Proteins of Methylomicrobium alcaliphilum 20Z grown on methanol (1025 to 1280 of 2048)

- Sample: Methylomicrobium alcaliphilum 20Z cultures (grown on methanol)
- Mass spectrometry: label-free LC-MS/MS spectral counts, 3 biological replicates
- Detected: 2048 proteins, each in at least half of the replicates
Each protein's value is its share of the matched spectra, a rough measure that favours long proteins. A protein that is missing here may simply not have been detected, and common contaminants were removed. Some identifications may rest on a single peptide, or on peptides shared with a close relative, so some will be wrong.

MBL fold metallo-hydrolase (WP_014148293.1): 0.016%; High frequency lysogenization protein hflD homolog (CCE23328.1): 0.015%; protein of unknown function (CCE22998.1): 0.015%; putative outer membrane lipoprotein (CCE23368.1): 0.015%; ErfK/YbiS/YcfS/YnhG family protein (CCE23608.1): 0.015%; ornithine carbamoyltransferase (OTCase) (CCE23483.1): 0.015%; Sodium/hydrogen exchanger (CCE25303.1): 0.015%; hypothetical protein (WP_014148497.1): 0.015%; Magnesium and cobalt efflux protein CorC (CCE22575.1): 0.015%; UDP-N-acetyl glucosamine 2-epimerase (WP_014149258.1): 0.015%; putative Mammalian cell entry related domain protein (CCE25476.1): 0.015%; Transcriptional regulator, LysR family (CCE21773.1): 0.015%; putative chemotaxis protein, methyltransferase domain CheR (CCE24132.1): 0.015%; protein of unknown function (CCE23268.1): 0.015%; Diguanylate phosphodiesterase (CCE23330.1): 0.015%; molybdopterin molybdenumtransferase MoeA (WP_014148066.1): 0.015%; DNA-binding response regulator (WP_014149539.1): 0.015%; outer membrane lipid asymmetry maintenance protein MlaD (WP_014147141.1): 0.015%; Putative AAA ATPase (CCE22183.1): 0.015%; biopolymer transporter ExbD (WP_014148029.1): 0.015%; conserved protein of unknown function (CCE25274.1): 0.015%.
ATP synthase subunit beta (WP_014150146.1): 0.015%; type 4 fimbrial assembly protein (CCE22374.1): 0.015%; ribonucleotide reductase subunit alpha (WP_014146809.1): 0.015%; Response regulator receiver protein (CCE25068.1): 0.015%; conserved protein of unknown function (CCE21725.1): 0.015%; conserved protein of unknown function (CCE24394.1): 0.015%; septum formation protein Maf (WP_014148511.1): 0.015%; conserved protein of unknown function (plasmid) (CCE25734.1): 0.015%; V-type ATP synthase alpha chain 1 (CCE23344.1): 0.015%; conserved exported protein of unknown function (CCE24662.1): 0.015%; Quinolinate synthase A (CCE23920.1): 0.015%; conserved protein of unknown function (CCE23055.1): 0.015%; conserved exported protein of unknown function (CCE25570.1): 0.015%; sulfite reductase (WP_014150214.1): 0.015%; conserved exported protein of unknown function (CCE23595.1): 0.015%; GTP-binding protein Era (CCE22266.1): 0.015%; Conserved hypothetical protein, putative lysine decarboxylase (CCE25468.1): 0.015%; NADH:ubiquinone reductase (Na(+)-transporting) subunit B (WP_014148704.1): 0.015%; conserved protein of unknown function (CCE24418.1): 0.015%; hypothetical protein (WP_046061474.1): 0.015%; 2-amino-4-hydroxy-6-hydroxymethyldihyropteridine pyrophosphokinase (CCE22363.1): 0.015%.
conserved exported protein of unknown function (CCE25557.1): 0.015%; Extracellular solute-binding protein, family 7 (CCE23289.1): 0.015%; fructose-bisphosphate aldolase (CCE25449.1): 0.015%; sensor histidine kinase (WP_014147501.1): 0.014%; Xaa-Pro aminopeptidase (WP_014149719.1): 0.014%; hypothetical protein (WP_046061730.1): 0.014%; putative adenylate cyclase (CCE24742.1): 0.014%; protein of unknown function (CCE24907.1): 0.014%; two-component system response regulator (WP_014149985.1): 0.014%; UDP-N-acetylglucosamine 1-carboxyvinyltransferase (Enoylpyruvate transferase) (UDP-N-acetylglucosamine enolpyruvyl transferase) (EPT) (CCE22333.1): 0.014%; ribosomal protein L3 N(5)-glutamine methyltransferase (WP_014148033.1): 0.014%; protein of unknown function (CCE25231.1): 0.014%; WP_014147962.1: 0.014%; sigma-54-dependent Fis family transcriptional regulator (WP_014147398.1): 0.014%; Rhodanese domain protein (CCE22101.1): 0.014%; conserved membrane protein of unknown function (CCE21984.1): 0.014%; ribosome biogenesis GTPase Der (WP_014147012.1): 0.014%; FemAB-related protein, PEP-CTERM system-associated (CCE23117.1): 0.014%; putative chaperone-modulator protein CbpM (CCE24351.1): 0.014%; protein of unknown function (CCE24396.1): 0.014%; type I-C CRISPR-associated protein Cas8c/Csd1 (WP_014147833.1): 0.014%.
conserved exported protein of unknown function (CCE21809.1): 0.014%; conserved protein of unknown function (CCE25189.1): 0.014%; conserved protein of unknown function (CCE24425.1): 0.014%; two-component system response regulator (WP_014149316.1): 0.014%; Aminotransferase class-III (CCE23022.1): 0.014%; chorismate synthase (5-enolpyruvylshikimate-3-phosphate phospholyase) (CCE23240.1): 0.014%; conserved exported protein of unknown function (CCE24857.1): 0.014%; conserved protein of unknown function (CCE23623.1): 0.014%; conserved exported protein of unknown function (CCE21735.1): 0.014%; putative dehydrogenase (CCE25555.1): 0.014%; conserved exported protein of unknown function (CCE24679.1): 0.014%; conserved membrane protein of unknown function (CCE23169.1): 0.014%; 50S ribosomal subunit protein L20 (CCE22592.1): 0.014%; hypothetical protein (WP_014148757.1): 0.014%; conserved protein of unknown function (CCE23199.1): 0.014%; cobyric acid synthase CobQ (WP_014147441.1): 0.014%; DNA topoisomerase 4 subunit A (CCE23104.1): 0.014%; bifunctional 5,10-methylene-tetrahydrofolate dehydrogenase/5,10-methylene-tetrahydrofolate cyclohydrolase (WP_014147901.1): 0.014%; type III restriction-modification system restriction subunit (WP_014133125.1): 0.013%; conserved protein of unknown function (CCE22508.1): 0.013%; conserved protein of unknown function (CCE22292.1): 0.013%.
Response regulator receiver (CCE24424.1): 0.013%; FAD-dependent pyridine nucleotide-Disulfide oxidoreductase (CCE23071.1): 0.013%; HAMP domain protein (CCE21977.1): 0.013%; Secretion protein HlyD (CCE21925.1): 0.013%; Peptidase S16 lon domain protein (CCE25408.1): 0.013%; conserved membrane protein of unknown function (CCE25586.1): 0.013%; Metal dependent phosphohydrolase (CCE23401.1): 0.013%; Macrophage migration inhibitory factor (CCE22189.1): 0.013%; Ribose-phosphate pyrophosphokinase (CCE24794.1): 0.013%; SapC family protein (WP_014147464.1): 0.013%; 30S ribosomal subunit protein S11 (CCE24994.1): 0.013%; K06213 magnesium transporter (CCE24438.1): 0.013%; Lipid A export ATP-binding/permease protein MsbA (CCE21814.1): 0.013%; Nitrogen regulation protein NR(I) (CCE22556.1): 0.013%; DNA-binding response regulator (WP_014148876.1): 0.013%; conserved protein of unknown function (CCE24238.1): 0.013%; Acyl carrier protein 2 (CCE25291.1): 0.013%; putative potassium channel (CCE22317.1): 0.013%; putative sigma-E factor regulatory protein (CCE22272.1): 0.013%; riboflavin synthase alpha chain (CCE24584.1): 0.013%; type II secretion system protein GspG (WP_014149360.1): 0.013%.
sigma-54-dependent Fis family transcriptional regulator (WP_014147902.1): 0.013%; putative glycosyltransferase (CCE22436.1): 0.013%; SNF2 family helicase (WP_014133122.1): 0.013%; molecular chaperone Hsp33 (WP_014149223.1): 0.013%; S-adenosylmethionine decarboxylase proenzyme (CCE21729.1): 0.013%; B-type flagellar protein fliS (CCE22444.1): 0.013%; CbiX protein (CCE23207.1): 0.013%; ATP-dependent protease subunit HslV (WP_046061232.1): 0.013%, detected in 2 of 3; biotin synthase BioB (WP_014148783.1): 0.013%; particulate methane monooxygenase, C subunit (CCE22212.1): 0.013%; protein of unknown function (CCE24743.1): 0.013%; Protein-export protein secB (CCE22134.1): 0.013%; Histidinol-phosphate aminotransferase (Imidazole acetol-phosphate transaminase) (CCE24175.1): 0.013%; protein of unknown function (CCE25467.1): 0.013%; arsenate reductase (WP_014147744.1): 0.013%; 50S ribosomal protein L17 (CCE24991.1): 0.013%; exported protein of unknown function (CCE23794.1): 0.013%; Conserved hypothetical protein (CCE22839.1): 0.013%; two-component system response regulator (WP_014147506.1): 0.013%; 5-methylthioadenosine/S-adenosylhomocysteine deaminase (CCE23185.1): 0.013%; Peptidoglycan glycosyltransferase (CCE25265.1): 0.013%.
conserved protein of unknown function (CCE22065.1): 0.013%; N-acyl amino acid synthase, PEP-CTERM/exosortase system-associated (WP_014149229.1): 0.013%; 40-residue YVTN family beta-propeller repeat protein (CCE23180.1): 0.013%; signal peptidase I (SPase I) (leader peptidase I) (CCE22269.1): 0.013%; conserved protein of unknown function (CCE25615.1): 0.013%; Homoserine O-succinyltransferase (CCE25076.1): 0.013%; putative OmpA/MotB domain protein (CCE24211.1): 0.013%; Non-specific serine/threonine protein kinase (CCE22003.1): 0.013%; VWA domain-containing protein (WP_014150428.1): 0.013%; conserved protein of unknown function (CCE23131.1): 0.012%; glutamine amidotransferase (WP_014146665.1): 0.012%; putative methyltransferase with corrinoid-binding domain (CCE23132.1): 0.012%; protein of unknown function (CCE22273.1): 0.012%; oxidoreductase, 2Fe-2S subunit (CCE23886.1): 0.012%; putative Diguanylate cyclase/phosphodiesterase with PAS/PAC sensor(S) (CCE23701.1): 0.012%; conserved protein of unknown function (CCE22387.1): 0.012%; Toluene tolerance family protein (CCE25131.1): 0.012%; conserved hypothetical protein (CCE24966.1): 0.012%; conserved protein of unknown function (CCE22843.1): 0.012%; ATP phosphoribosyltransferase (ATP-PRTase) (ATP-PRT) (CCE22332.1): 0.012%; Protein-export membrane protein SecF (CCE22195.1): 0.012%.
conserved protein of unknown function (plasmid) (CCE25783.1): 0.012%; ATP-dependent DNA helicase RecQ (CCE24454.1): 0.012%; membrane protein of unknown function (CCE22004.1): 0.012%; putative pyridoxamine 5'-phosphate oxidase, putative flavin-nucleotide-binding protein (CCE24289.1): 0.012%; conserved protein of unknown function (CCE23436.1): 0.012%; ATPase, histidine kinase-, DNA gyrase B-, and HSP90-like domain protein (CCE25550.1): 0.012%; Para-aminobenzoate synthase component 1 (CCE23927.1): 0.012%; hypothetical protein (WP_014148386.1): 0.012%; prepilin-type N-terminal cleavage/methylation domain-containing protein (WP_014147734.1): 0.012%; putative PAS/PAC sensor protein (CCE22619.1): 0.012%; UDP-N-acetylglucosamine diphosphorylase/glucosamine-1-phosphate N-acetyltransferase (WP_014146846.1): 0.012%; putative universal stress protein UspA (CCE23019.1): 0.012%; Type I secretion outer membrane protein, TolC family (CCE24024.1): 0.012%; Diguanylate cyclase (CCE22499.1): 0.012%; conserved protein of unknown function (CCE24457.1): 0.012%; putative Ktr system potassium uptake protein (CCE24160.1): 0.012%; two-component system response regulator (WP_014147938.1): 0.012%; Histidinol-phosphate aminotransferase 2 (CCE22330.1): 0.012%; exported protein of unknown function (CCE25416.1): 0.012%; conserved protein of unknown function (CCE24309.1): 0.012%; conserved protein of unknown function (CCE21865.1): 0.012%.
Binding-protein-dependent transport systems inner membrane component (CCE23964.1): 0.011%; 23S rRNA (guanine(2445)-N(2))/(guanine(2069)-N(7))-methyltransferase (WP_014147497.1): 0.011%; Sugar transferase, PEP-CTERM/EpsH1 system associated (CCE23586.1): 0.011%; DNA topoisomerase 4 subunit B (CCE24753.1): 0.011%; putative Preprotein translocase subunit YajC (CCE22193.1): 0.011%; thiosulfohydrolase SoxB (WP_014149815.1): 0.011%; bifunctional uridylyltransferase/uridylyl-removing protein (WP_014149394.1): 0.011%; putative ATP-binding ABC transporter protein (CCE25386.1): 0.011%; beta-hydroxydecanoyl-ACP dehydratase (WP_014149068.1): 0.011%; hypothetical protein (WP_014146886.1): 0.011%; conserved protein of unknown function (CCE22545.1): 0.011%; 5-oxoprolinase (CCE24295.1): 0.011%; conserved protein of unknown function (CCE23609.1): 0.011%; glutaredoxin 3 (WP_014148202.1): 0.011%; DUF3450 domain-containing protein (WP_014150380.1): 0.011%; bifunctional proline dehydrogenase/L-glutamate gamma-semialdehyde dehydrogenase (WP_014148206.1): 0.011%; exported protein of unknown function (CCE22812.1): 0.011%; 6-pyruvoyltetrahydropterin synthase (WP_014147218.1): 0.011%; conserved protein of unknown function (CCE24366.1): 0.011%; ABC transporter, periplasmic protein (CCE24058.1): 0.011%; Dihydroneopterin aldolase (CCE21790.1): 0.011%.
4-(cytidine 5'-diphospho)-2-C-methyl-D-erythritol kinase (WP_014149789.1): 0.011%; Multicopper oxidase type 2 (CCE21810.1): 0.011%; putative Histidine kinase (CCE22143.1): 0.011%; conserved protein of unknown function (CCE22106.1): 0.011%; Thiol:disulfide interchange protein dsbD precursor (Protein-disulfide reductase) (Disulfide reductase) (CCE23975.1): 0.011%; peptide chain release factor 3 (RF-3) (CCE22531.1): 0.011%; 50S ribosomal subunit protein L33 (CCE25535.1): 0.011%; Anthranilate phosphoribosyltransferase (CCE21850.1): 0.011%; putative cytoplasmic protein (CCE23554.1): 0.011%; conserved protein of unknown function (CCE21870.1): 0.011%; glutathione synthase (WP_014150286.1): 0.011%; Deoxyuridine 5'-triphosphate nucleotidohydrolase (dUTPase) (dUTP pyrophosphatase) (CCE21832.1): 0.011%; acyl carrier protein (ACP) (CCE23712.1): 0.011%; methyl-accepting chemotaxis sensory transducer (WP_014150160.1): 0.011%; Outer membrane efflux protein (CCE21924.1): 0.011%; exported protein of unknown function (CCE23518.1): 0.011%; conserved protein of unknown function (CCE22388.1): 0.011%; tRNA uridine(34) 5-carboxymethylaminomethyl synthesis GTPase MnmE (WP_014150456.1): 0.011%; conserved exported protein of unknown function (CCE21736.1): 0.011%; Outer membrane autotransporter barrel domain protein (CCE23357.1): 0.011%, detected in 2 of 3; Exodeoxyribonuclease (CCE24306.1): 0.011%.
exported protein of unknown function (CCE25475.1): 0.011%; conserved protein of unknown function (CCE22956.1): 0.011%; Flavin reductase domain protein FMN-binding (CCE24347.1): 0.011%; conserved protein of unknown function (CCE23972.1): 0.011%; Nickel-dependent hydrogenase large subunit (CCE25381.1): 0.011%; membrane protein of unknown function (CCE21945.1): 0.011%; chromosome partitioning protein ParB (WP_014133113.1): 0.011%; conserved protein of unknown function (CCE24809.1): 0.011%; Integral membrane sensor signal transduction histidine kinase (CCE24098.1): 0.011%; putative Transport-associated protein (CCE24258.1): 0.011%; Chemotaxis protein CheW (CCE24537.1): 0.011%; Phosphoribosyl-ATP pyrophosphatase (PRA-PH) (CCE21782.1): 0.011%; putative S-methyl-5'-thioadenosine phosphorylase (CCE25182.1): 0.011%; diguanylate cyclase (WP_014147015.1): 0.011%; conserved protein of unknown function (CCE22318.1): 0.01%; ATP-dependent Clp protease proteolytic subunit (Endopeptidase Clp) (CCE24715.1): 0.01%; ubiquinone biosynthesis regulatory protein kinase UbiB (WP_014149961.1): 0.01%; putative Beta-lactamase (CCE24006.1): 0.01%; coproporphyrinogen III oxidase, aerobic (Coproporphyrinogenase) (Coprogen oxidase) (CCE25196.1): 0.01%; 30S ribosomal subunit protein S16 (CCE22451.1): 0.01%; DNA translocase ftsK (CCE23395.1): 0.01%.
conserved protein of unknown function (CCE24022.1): 0.01%; lytic murein transglycosylase B (WP_014147302.1): 0.01%; pseudaminic acid synthase (WP_014147244.1): 0.01%; Short-chain dehydrogenase/reductase SDR (CCE23182.1): 0.01%; conserved hypothetical protein (CCE23882.1): 0.01%; 2-C-methyl-D-erythritol 2,4-cyclodiphosphate synthase (MECPS) (MECDP-synthase) (CCE23153.1): 0.01%, detected in 2 of 3; conserved protein of unknown function (plasmid) (CCE25770.1): 0.01%, detected in 2 of 3; hydroxylamine oxidation protein HaoB (WP_014148310.1): 0.01%; 3-deoxy-manno-octulosonate cytidylyltransferase (CMP-KDO synthetase) (CMP-2-keto-3-deoxyoctulosonic acid synthetase) (CKS) (CCE23246.1): 0.01%; histidine triad nucleotide-binding protein (WP_014148861.1): 0.01%; asparaginyl/glutamyl-tRNA amidotransferase subunit C (WP_014149801.1): 0.01%; conserved protein of unknown function (CCE22217.1): 0.01%; Transport-associated protein (CCE24226.1): 0.01%; conserved protein of unknown function (CCE24370.1): 0.01%; Putative tRNA/rRNA methyltransferase (CCE24444.1): 0.01%; putative hydroxyacylglutathione hydrolase (Glyoxalase II) (Glx II) GloB-like (CCE24694.1): 0.01%; Amino acid adenylation domain protein (fragment) (CCE23211.1): 0.01%; ABC transporter, putative nickel-or polyamine-transporting ATPase (CCE24705.1): 0.01%, detected in 2 of 3; Competence lipoprotein ComL precursor (CCE22907.1): 0.01%; Copper resistance D domain protein (CCE23013.1): 0.01%; ABC transporter related protein (CCE23327.1): 0.01%.
stringent starvation protein B (WP_014147130.1): 0.01%; outer membrane lipoprotein LolB (WP_014149790.1): 0.01%; conserved protein of unknown function (CCE22021.1): 0.0099%; conserved exported protein of unknown function (CCE24744.1): 0.0099%.